# IFT70A – Intraflagellar transport protein 70A, Homo sapiens

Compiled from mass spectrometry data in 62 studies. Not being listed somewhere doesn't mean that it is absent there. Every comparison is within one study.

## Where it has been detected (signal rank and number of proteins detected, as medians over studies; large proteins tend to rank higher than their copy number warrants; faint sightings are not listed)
- sperm — no. 1500 of 5000 (5 studies, 1400 to 2200)
- honeycomb cyst airway — no. 1400 of 3500 (1 study)
- small airway — no. 1400 of 2600 (1 study)
- bronchoalveolar lavage fluid — no. 1800 of 4600 (1 study)
- brain organoids (Homo sapiens with Oropouche virus) — no. 2700 of 5200 (1 study)
- VCaP cells — no. 3600 of 7100 (1 study)
- articular chondrocytes — no. 3700 of 7200 (1 study)
- Mast97 cells — no. 4100 of 8700 (1 study)
- HEK293T cells — no. 4000 of 8100 (5 studies, 2700 to 5400)
- osteoblasts — no. 4000 of 7100 (1 study)
- bone marrow mesenchymal stem cells — no. 4100 of 7100 (1 study)
- D283 Med cells — no. 4700 of 9600 (1 study)
- MAST109 cells — no. 4600 of 8700 (1 study)
- SH-SY5Y cells — no. 4800 of 9400 (5 studies, 4000 to 6100)
- HEK293 cells — no. 4700 of 8000 (6 studies, 3800 to 5800)
- BT-549 cells — no. 4600 of 7500 (1 study)
- giant cell tumor of bone cells — no. 4500 of 7000 (1 study)
- KCNR cells — no. 5000 of 8700 (1 study)
- osteosarcoma cells — no. 4600 of 7100 (1 study)
- BT-20 cells — no. 4900 of 8100 (1 study)
- LM2 cells — no. 4600 of 7100 (1 study)
- A375 cells — no. 5300 of 9000 (1 study)
- placenta barrier model — no. 4800 of 7200 (1 study)
- iPSC-derived midbrain progenitor cells — no. 4600 of 6700 (1 study)
- valve interstitial cells — no. 5000 of 7600 (1 study)
- IMR-90 cells — no. 5400 of 8100 (1 study)
- Flp-In T-REx 293 cells — no. 5500 of 8300 (1 study)
- HCT116 cells — no. 5800 of 9000 (1 study)
- A549 cells (Homo sapiens with Influenza A virus) — no. 5700 of 8600 (1 study)
- ARPE-19 cells — no. 5700 of 8300 (1 study)
- LNCaP cells — no. 5900 of 8800 (1 study)
- medulloblastoma — no. 5700 of 8200 (1 study)
- medulloblastoma tumor — no. 5800 of 8300 (1 study)
- HT-29 cells — no. 6200 of 9400 (2 studies, 6200 to 6300)
- prostate cancer cells — no. 6700 of 9600 (1 study)

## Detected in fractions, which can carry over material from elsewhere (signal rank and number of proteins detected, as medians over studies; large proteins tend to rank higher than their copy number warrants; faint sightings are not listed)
- ARPE-19 cells, extracellular vesicles — no. 260 of 1700 (1 study)

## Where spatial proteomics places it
- nucleus (UniProt gives cell projection and cilium) — CFBE41o- cells

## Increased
- EBV infection (4 days) vs uninfected, in primary B cells isolated from human peripheral blood and cultured: 2.4x (n=3)
- EBV infection (7 days) vs uninfected, in primary B cells isolated from human peripheral blood and cultured: 3.1x (n=3)
- EBV infection (14 days) vs uninfected, in primary B cells isolated from human peripheral blood and cultured: 3.4x (n=3)
- EBV infection (28 days) vs uninfected, in primary B cells isolated from human peripheral blood and cultured: 2.8x (n=3)
- Ngn2-induced neurons (18 days) vs hiPSCs, in human hiPSC-derived Ngn2-induced neurons vs human hiPSCs: 4.2x (n=2)
- day 4 vs day 0 of neuronal differentiation, in H9 human embryonic stem cells differentiating into induced neurons by NGN2 induction: 1.4x (n=2)
- day 6 vs day 0 of neuronal differentiation, in H9 human embryonic stem cells differentiating into induced neurons by NGN2 induction: 1.4x (n=2)
- day 10 vs day 0 of neuronal differentiation, in H9 human embryonic stem cells differentiating into induced neurons by NGN2 induction: 1.4x (n=2)
- day 17 of differentiation vs day 0, in human induced pluripotent stem cells differentiated into keratinocytes in culture: 2.7x (n=5)
- passage 0 vs day 17 of differentiation, in human induced pluripotent stem cells differentiated into keratinocytes in culture: 2.9x (n=5)
- CD44 siRNA knockdown vs control, in human MDA-MB-231 breast cancer cells: 1.6x (n=3)
- hypoxia vs normoxia, both at pH 7.4, in human SW1222 colorectal cancer cells: 2x (n=3)

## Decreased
- STIL vs FOXJ1-negative epithelium, in laser-microdissected epithelial cells from human fallopian tube lesions and high-grade serous carcinoma: 2x (n=8)
- invasive carcinoma vs FOXJ1-negative epithelium, in laser-microdissected epithelial cells from human fallopian tube lesions and high-grade serous carcinoma: 2.3x (n=6)
- FLAG-UPF3A overexpression vs wild type, in human HEK293 cells: quantified only in wild type (n=4)
- chronic heat stress 39 °C for 4 days vs 37 °C, Hsp90α knockout, in human HEK293T cells: 1.6x (n=3)
- chronic heat stress 39 °C for 4 days vs 37 °C, Hsp90β knockout, in human HEK293T cells: 1.7x (n=3)
- iPSC-derived endothelial cells (day 21) vs undifferentiated iPSCs, in human iPSC-derived endothelial cells vs human induced pluripotent stem cells: quantified only in iPSC (n=3)
- day 7 of differentiation vs day 0 iPSCs, in human Ff-I01 iPSCs differentiated into hepatocyte-like cells in 2D culture: 1.9x (n=3)
- day 11 of differentiation vs day 0 iPSCs, in human Ff-I01 iPSCs differentiated into hepatocyte-like cells in 2D culture: 1.8x (n=3)
- day 13 of differentiation vs day 0 iPSCs, in human Ff-I01 iPSCs differentiated into hepatocyte-like cells in 2D culture: 2.3x (n=3)
- day 17 of differentiation vs day 0 iPSCs, in human Ff-I01 iPSCs differentiated into hepatocyte-like cells in 2D culture: 3.6x (n=2)
- day 21 of differentiation vs day 0 iPSCs, in human Ff-I01 iPSCs differentiated into hepatocyte-like cells in 2D culture: 5.2x (n=3)
- rosiglitazone vs DMSO (4 days), in in vitro differentiated human SGBS adipocytes: 1.8x (n=4)
- acidic pH 6.4 vs pH 7.4, both in hypoxia, in human SW1222 colorectal cancer cells: 2.2x (n=3)
- temozolomide for 6 days vs untreated, in human U251 glioblastoma cells under continuous temozolomide treatment: 1.5x (n=5)

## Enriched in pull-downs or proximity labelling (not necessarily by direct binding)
- V5-CT45 pull-down vs V5 alone, in anti-V5 pull-downs from human COV318 ovarian cancer cells: quantified only in COV318 V5-CT45 (n=3)
- FAME immunoprecipitation vs negative control immunoprecipitation, in immunoprecipitates from human HEK293 cells expressing mouse FAME: quantified only in FAME IP (n=6)
- APEX2-ULK1 vs APEX2 alone, both with non-targeting siRNA, in APEX2 proximity-labelling streptavidin pull-downs from human HEK293 Flp-In T-REx cells: 3.6x (n=3)
- LCA5 pull-down vs RAF1 control pull-down, in Cas9 control cells, in Strep/FLAG-tag pull-downs from human HEK293T cells: 360x (n=4)
- IFT88 pull-down vs RAF1 control pull-down, in Cas9 control cells, in Strep/FLAG-tag pull-downs from human HEK293T cells: 100x (n=4)
- TTC30A wild type pull-down vs RAF1 control pull-down, in Strep-Tactin pull-downs from human HEK293T cells transiently transfected with Strep/FLAG-tagged bait: 1300x (n=6)
- V5-CT45 pull-down vs V5 alone, in anti-V5 pull-downs from human OVCAR5 ovarian cancer cells: quantified only in OVCAR5 V5-CT45 (n=3)

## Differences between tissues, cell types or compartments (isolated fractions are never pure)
- FOXJ1-positive vs FOXJ1-negative epithelium, in laser-microdissected epithelial cells from human fallopian tube lesions and high-grade serous carcinoma: 2.6x higher (n=25)